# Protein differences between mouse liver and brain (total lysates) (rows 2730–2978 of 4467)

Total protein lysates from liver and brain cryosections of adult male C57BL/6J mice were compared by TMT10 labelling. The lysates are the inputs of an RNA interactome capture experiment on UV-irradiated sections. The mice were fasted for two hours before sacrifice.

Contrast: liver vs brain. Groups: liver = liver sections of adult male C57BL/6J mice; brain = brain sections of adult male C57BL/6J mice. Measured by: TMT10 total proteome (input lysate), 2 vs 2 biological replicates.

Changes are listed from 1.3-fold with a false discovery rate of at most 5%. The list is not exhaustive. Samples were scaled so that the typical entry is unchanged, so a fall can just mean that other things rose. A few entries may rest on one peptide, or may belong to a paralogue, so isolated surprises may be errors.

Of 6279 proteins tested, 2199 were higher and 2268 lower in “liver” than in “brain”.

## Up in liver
Xpnpep3: 2.1×, 2/2 agree, q=0.0002; Enpp3: 2.1×, 2/2 agree, q=0.0002; Col4a4: 2.1×, 2/2 agree, q=0.004; Ndst1: 2.1×, 2/2 agree, q=0.0002; Acox3: 2.1×, 2/2 agree, q=0.0002; Eif2s2: 2.1×, 2/2 agree, q=0.0003; Eif3a: 2.1×, 2/2 agree, q=0.0002; Sec31a: 2.1×, 2/2 agree, q=0.0002; Tmco1: 2.1×, 2/2 agree, q=0.006; Arfgap2: 2.1×, 2/2 agree, q=0.0001; Eif3c: 2.1×, 2/2 agree, q=0.0008; Cwh43: 2.1×, 2/2 agree, q=0.02; Thap4: 2.1×, 2/2 agree, q=0.002; B4galnt1: 2.1×, 2/2 agree, q=0.001; Igkv5-39: 2.1×, 2/2 agree, q=0.01; Lcat: 2.1×, 2/2 agree, q=0.01; Glrx5: 2.1×, 2/2 agree, q=0.0008; Ehhadh: 2.1×, 2/2 agree, q=0.001; Rnf213: 2.1×, 2/2 agree, q=0.0001; Mup7: 2.1×, 2/2 agree, q=0.01; Dnajc2: 2.1×, 2/2 agree, q=0.0005; Slc17a5: 2.1×, 2/2 agree, q=0.001; Cd5l: 2.1×, 2/2 agree, q=0.03; Ddx3y: 2.1×, 2/2 agree, q=0.0004; Chac2: 2.1×, 2/2 agree, q=0.03.
Clint1: 2.1×, 2/2 agree, q=0.0001; Eci2: 2.1×, 2/2 agree, q=0.0003; Utp20: 2.1×, 2/2 agree, q=0.03; Dpt: 2.1×, 2/2 agree, q=0.03; Ap1ar: 2.1×, 2/2 agree, q=0.0009; Ogfod3: 2.1×, 2/2 agree, q=0.0009; Lyn: 2.1×, 2/2 agree, q=0.0002; Aurkaip1: 2.1×, 2/2 agree, q=0.002; Serpina1b: 2.1×, 2/2 agree, q=0.01; Pex11b: 2.1×, 2/2 agree, q=0.0001; Lamp1: 2.1×, 2/2 agree, q=0.0001; Uap1: 2.1×, 2/2 agree, q=0.0001; H2-T23: 2.1×, 2/2 agree, q=0.03; Snu13: 2.1×, 2/2 agree, q=0.01; Eif3d: 2.1×, 2/2 agree, q=0.0002; Pde8b: 2×, 2/2 agree, q=0.01; Ptcd2: 2×, 2/2 agree, q=0.003; Fkbp2: 2×, 2/2 agree, q=0.0007; Pccb: 2×, 2/2 agree, q=0.0001; Dars1: 2×, 2/2 agree, q=0.0001; Slc38a10: 2×, 2/2 agree, q=0.01; Dysf: 2×, 2/2 agree, q=0.0003; Sgk2: 2×, 2/2 agree, q=0.02; Slc23a1: 2×, 2/2 agree, q=0.0002; Anpep: 2×, 2/2 agree, q=0.0001.
Tax1bp3: 2×, 2/2 agree, q=0.007; Nploc4: 2×, 2/2 agree, q=0.0002; Rbm27: 2×, 2/2 agree, q=0.03; Cryz: 2×, 2/2 agree, q=0.0004; Nsun2: 2×, 2/2 agree, q=0.0001; Rbm8a: 2×, 2/2 agree, q=0.0002; Hist2h3b: 2×, 2/2 agree, q=0.0007; Mtmr10: 2×, 2/2 agree, q=0.002; Mrps15: 2×, 2/2 agree, q=0.007; Calu: 2×, 2/2 agree, q=0.0002; Rai14: 2×, 2/2 agree, q=0.0007; Eif3m: 2×, 2/2 agree, q=0.0002; Cyb5b: 2×, 2/2 agree, q=0.0002; Bmp2k: 2×, 2/2 agree, q=0.01; Hyal2: 2×, 2/2 agree, q=0.005; Gtpbp4: 2×, 2/2 agree, q=0.0007; Snx9: 2×, 2/2 agree, q=0.0007; Anxa1: 2×, 2/2 agree, q=0.0009; Nhsl3: 2×, 2/2 agree, q=0.0005; Acly: 2×, 2/2 agree, q=0.002; Bloc1s3: 2×, 2/2 agree, q=0.01; Hadha: 2×, 2/2 agree, q=0.05; Akr1e2: 2×, 2/2 agree, q=0.0006; Apol9a: 2×, 2/2 agree, q=0.02; Hba-a1: 2×, 2/2 agree, q=0.0008.
Rft1: 2×, 2/2 agree, q=0.01; Stk16: 2×, 2/2 agree, q=0.0004; Hcls1: 2×, 2/2 agree, q=0.0002; Tuba1c: 2×, 2/2 agree, q=0.02; Safb2: 2×, 2/2 agree, q=0.0002; Alg12: 2×, 2/2 agree, q=0.002; Gbf1: 2×, 2/2 agree, q=0.0001; Ldhd: 2×, 2/2 agree, q=0.0001; Gcn1: 2×, 2/2 agree, q=0.0001; Abhd2: 2×, 2/2 agree, q=0.01; Rbp4: 2×, 2/2 agree, q=0.001; Protein Gm10036 (E9PYL9): 2×, 2/2 agree, q=0.0003; Acot1: 2×, 2/2 agree, q=0.005; Anxa6: 2×, 2/2 agree, q=0.0002; Clec14a: 2×, 2/2 agree, q=0.01; Pcbd2: 2×, 2/2 agree, q=0.008; Mrpl28: 2×, 2/2 agree, q=0.003; Stx5a: 2×, 2/2 agree, q=0.001; Rmdn3: 2×, 2/2 agree, q=0.0002; Tns2: 2×, 2/2 agree, q=0.0005; Exosc10: 2×, 2/2 agree, q=0.05; C4bpa: 2×, 2/2 agree, q=0.005; Arhgef16: 2×, 2/2 agree, q=0.002; Gyg1: 2×, 2/2 agree, q=0.0006; Ccdc25: 2×, 2/2 agree, q=0.0002.
Ciao1: 2×, 2/2 agree, q=0.001; Lrpap1: 2×, 2/2 agree, q=0.0002; Etnppl: 2×, 2/2 agree, q=0.001; Tmem243: 2×, 2/2 agree, q=0.01; Eif3b: 2×, 2/2 agree, q=0.0002; Ctnnd1: 2×, 2/2 agree, q=0.0001; Hspa9: 2×, 2/2 agree, q=0.001; Flad1: 2×, 2/2 agree, q=0.0002; Ppm1k: 2×, 2/2 agree, q=0.0007; Gnl3: 2×, 2/2 agree, q=0.0008; Psmd7: 1.9×, 2/2 agree, q=0.0002; Mob1b: 1.9×, 2/2 agree, q=0.0003; Dnaja3: 1.9×, 2/2 agree, q=0.0008; Wdtc1: 1.9×, 2/2 agree, q=0.002; Tmco4: 1.9×, 2/2 agree, q=0.02; Casp3: 1.9×, 2/2 agree, q=0.0009; Umps: 1.9×, 2/2 agree, q=0.002; Clk3: 1.9×, 2/2 agree, q=0.01; Tex264: 1.9×, 2/2 agree, q=0.002; FAM120A: 1.9×, 2/2 agree, q=0.0002; Gfm2: 1.9×, 2/2 agree, q=0.008; Cobll1: 1.9×, 2/2 agree, q=0.0005; Naalad2: 1.9×, 2/2 agree, q=0.0008; Sec16a: 1.9×, 2/2 agree, q=0.0001.

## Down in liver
Vat1: 2.3×, 2/2 agree, q=0.0001; Prkcd: 2.3×, 2/2 agree, q=9e-05; Rab10: 2.3×, 2/2 agree, q=4e-05; Dbnl: 2.3×, 2/2 agree, q=8e-05; Ppp1r7: 2.3×, 2/2 agree, q=0.0002; Wwp2: 2.3×, 2/2 agree, q=0.02; Klc2: 2.3×, 2/2 agree, q=0.01; Coro1c: 2.3×, 2/2 agree, q=5e-05; Ilf3: 2.3×, 2/2 agree, q=5e-05; Mtmr2: 2.3×, 2/2 agree, q=0.0001; Vps26b: 2.3×, 2/2 agree, q=5e-05; Tomm70: 2.3×, 2/2 agree, q=5e-05; Ercc4: 2.3×, 2/2 agree, q=0.02; Fam171a1: 2.3×, 2/2 agree, q=0.002; Rab2a: 2.3×, 2/2 agree, q=5e-05; Apod: 2.3×, 2/2 agree, q=0.0004; Nos1: 2.3×, 2/2 agree, q=7e-05; Ice1: 2.3×, 2/2 agree, q=0.003; Rb1cc1: 2.3×, 2/2 agree, q=8e-05; Rab33b: 2.3×, 2/2 agree, q=0.0007.
Mtch1: 2.3×, 2/2 agree, q=6e-05; Appl2: 2.3×, 2/2 agree, q=5e-05; Ddhd1: 2.3×, 2/2 agree, q=0.0003; Wdr48: 2.3×, 2/2 agree, q=0.0001; Trappc11: 2.3×, 2/2 agree, q=0.0005; Snx19: 2.3×, 2/2 agree, q=0.001; Ppp1cc: 2.3×, 2/2 agree, q=0.0005; Appl1: 2.3×, 2/2 agree, q=6e-05; Cdca2: 2.3×, 2/2 agree, q=0.0006; Stam: 2.3×, 2/2 agree, q=0.003; Aoc3: 2.3×, 2/2 agree, q=0.0006; Sh3pxd2b: 2.3×, 2/2 agree, q=0.003; Atp2c1: 2.3×, 2/2 agree, q=0.0001; Prkag2: 2.3×, 2/2 agree, q=8e-05; Lamb2: 2.3×, 2/2 agree, q=0.0002; Ppp2r1a: 2.3×, 2/2 agree, q=0.0001; Prpsap2: 2.3×, 2/2 agree, q=8e-05; Slc12a9: 2.3×, 2/2 agree, q=0.0004; Bod1l: 2.3×, 2/2 agree, q=0.0001; Arhgap32: 2.3×, 2/2 agree, q=0.0003.
Myh8: 2.3×, 2/2 agree, q=0.008; Itsn1: 2.3×, 2/2 agree, q=5e-05; Rptor: 2.3×, 2/2 agree, q=7e-05; Bbs7: 2.3×, 2/2 agree, q=0.006; Mycbp2: 2.3×, 2/2 agree, q=0.0001; Arfgap1: 2.3×, 2/2 agree, q=9e-05; Bcam: 2.3×, 2/2 agree, q=0.0002; Trpv2: 2.3×, 2/2 agree, q=0.0004; Kifbp: 2.3×, 2/2 agree, q=0.002; Rit2: 2.3×, 2/2 agree, q=0.003; Bag4: 2.3×, 2/2 agree, q=0.01; Nell2: 2.3×, 2/2 agree, q=0.002; Garnl3: 2.3×, 2/2 agree, q=0.0008; Fhl1: 2.3×, 2/2 agree, q=0.0001; Protein Vdac3-ps1 (A0A140T8V3): 2.3×, 2/2 agree, q=0.0002; Capza2: 2.3×, 2/2 agree, q=6e-05; Gatd1: 2.3×, 2/2 agree, q=0.0004; Lancl1: 2.3×, 2/2 agree, q=0.0001; Cd63: 2.3×, 2/2 agree, q=0.002; Map9: 2.3×, 2/2 agree, q=0.007.
Ppp6r2: 2.2×, 2/2 agree, q=0.0001; Cntn6: 2.2×, 2/2 agree, q=0.01; Cacna1c: 2.2×, 2/2 agree, q=0.009; Slc7a8: 2.2×, 2/2 agree, q=0.0001; P2rx7: 2.2×, 2/2 agree, q=0.02; Flt1: 2.2×, 2/2 agree, q=0.007; Vps45: 2.2×, 2/2 agree, q=6e-05; Chmp7: 2.2×, 2/2 agree, q=0.02; Slc25a11: 2.2×, 2/2 agree, q=9e-05; Smarcal1: 2.2×, 2/2 agree, q=0.006; Sparc: 2.2×, 2/2 agree, q=0.004; Dync1li1: 2.2×, 2/2 agree, q=0.0003; Hnrnpa1: 2.2×, 2/2 agree, q=5e-05; Zfp512: 2.2×, 2/2 agree, q=0.0005; Tom1: 2.2×, 2/2 agree, q=0.004; Glb1l2: 2.2×, 2/2 agree, q=0.05; Ndufs8: 2.2×, 2/2 agree, q=0.0001; S100g: 2.2×, 2/2 agree, q=0.007; Gnl1: 2.2×, 2/2 agree, q=0.0005; Enah: 2.2×, 2/2 agree, q=0.003.
Kirrel3: 2.2×, 2/2 agree, q=0.02; Plet1: 2.2×, 2/2 agree, q=0.04; Cystm1: 2.2×, 2/2 agree, q=0.009; Reps1: 2.2×, 2/2 agree, q=0.0001; Aldh1a2: 2.2×, 2/2 agree, q=0.005; Skt: 2.2×, 2/2 agree, q=0.0001; Pld3: 2.2×, 2/2 agree, q=0.0001; Micu1: 2.2×, 2/2 agree, q=7e-05; Hnrnph1: 2.2×, 2/2 agree, q=0.0001; Zdhhc17: 2.2×, 2/2 agree, q=0.001; Ykt6: 2.2×, 2/2 agree, q=0.0001; Gnas: 2.2×, 2/2 agree, q=0.0003; Wdr1: 2.2×, 2/2 agree, q=8e-05; Alg2: 2.2×, 2/2 agree, q=6e-05; Ampd2: 2.2×, 2/2 agree, q=0.0002; Ripor1: 2.2×, 2/2 agree, q=0.0003; Matr3: 2.2×, 2/2 agree, q=0.0001; Spry2: 2.2×, 2/2 agree, q=0.009; Pcdhgc3: 2.2×, 2/2 agree, q=0.006; Them4: 2.2×, 2/2 agree, q=7e-05.
Ada: 2.2×, 2/2 agree, q=0.02; Ift172: 2.2×, 2/2 agree, q=0.005; Sox15: 2.2×, 2/2 agree, q=0.02; Oscp1: 2.2×, 2/2 agree, q=0.05; Cdc27: 2.2×, 2/2 agree, q=0.01; Fgf1: 2.2×, 2/2 agree, q=0.003; Aspa: 2.2×, 2/2 agree, q=0.001; Map1s: 2.2×, 2/2 agree, q=0.0001; Tsc1: 2.2×, 2/2 agree, q=0.0002; Rps6kc1: 2.2×, 2/2 agree, q=0.03; Ctnna3: 2.2×, 2/2 agree, q=0.02; Epb41l2: 2.2×, 2/2 agree, q=0.0001; Kctd12: 2.2×, 2/2 agree, q=0.001; C2cd2l: 2.2×, 2/2 agree, q=0.0001; Mb21d2: 2.2×, 2/2 agree, q=0.002; Abcb9: 2.2×, 2/2 agree, q=0.0001; Trp53i11: 2.2×, 2/2 agree, q=0.01; Stk11: 2.2×, 2/2 agree, q=0.001; Gpd2: 2.2×, 2/2 agree, q=8e-05; Vps33a: 2.2×, 2/2 agree, q=0.0003.
Vps33b: 2.2×, 2/2 agree, q=0.0003; Rab6a: 2.2×, 2/2 agree, q=8e-05; Grin2a: 2.2×, 2/2 agree, q=7e-05; Ctbp2: 2.2×, 2/2 agree, q=0.001; Atp1a1: 2.2×, 2/2 agree, q=0.0001.